## Gallus gallus Uncharacterized protein (BCL11A)

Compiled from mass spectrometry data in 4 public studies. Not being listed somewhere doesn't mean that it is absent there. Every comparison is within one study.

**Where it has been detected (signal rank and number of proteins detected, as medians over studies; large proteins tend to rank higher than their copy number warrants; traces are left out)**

  bursa of Fabricius (Gallus gallus with Reticuloendotheliosis virus)	no. 700 of 5600 (1 study)
  DT40 cells	no. 2800 of 4100 (1 study)

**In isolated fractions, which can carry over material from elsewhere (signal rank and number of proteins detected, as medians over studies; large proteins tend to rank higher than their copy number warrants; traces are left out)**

  DT40 cells, chromatin	no. 1100 of 4200 (1 study)

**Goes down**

  chondrogenic micromass cultures from chicken embryonic limb bud chondroprogenitor cells | day 6 vs day 1 of chondrogenic culture | 4.1x (n=3)

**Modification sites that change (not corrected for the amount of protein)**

  S586+S591 phosphorylation (A0A1D5PMI2): chicken embryos (blastoderm) | cold storage at 16 °C for 1 day vs fresh | 1.8x lower (n=3)
  S586+S591 phosphorylation (A0A1D5PMI2): chicken embryos (blastoderm) | diapause (cold storage at 16 °C for about a week) vs fresh | 2x lower (n=3)
  S586+S591 phosphorylation (A0A1D5PMI2): chicken embryos (blastoderm) | 4 h incubation at 37.8 °C vs diapause | 2.4x higher (n=3)
  S591 phosphorylation (A0A1D5PMI2): chicken embryos (blastoderm) | 4 h incubation at 37.8 °C vs diapause | 1.4x higher (n=3)